**CLTC (Clathrin heavy chain), Cavia porcellus**

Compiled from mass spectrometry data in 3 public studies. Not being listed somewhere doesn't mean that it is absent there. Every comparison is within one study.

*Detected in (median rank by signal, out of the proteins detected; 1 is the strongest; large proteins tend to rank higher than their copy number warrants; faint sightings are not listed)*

• retina	#11 of 6600 (1 study)
• choroid	#14 of 6700 (1 study)
• sclera	#20 of 6100 (1 study)
• cochlea	#30 of 1300 (1 study)

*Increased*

• aortic constriction plus isoproterenol heart failure vs sham control, in left ventricle free wall of guinea pig hearts: 1.4× (n=4)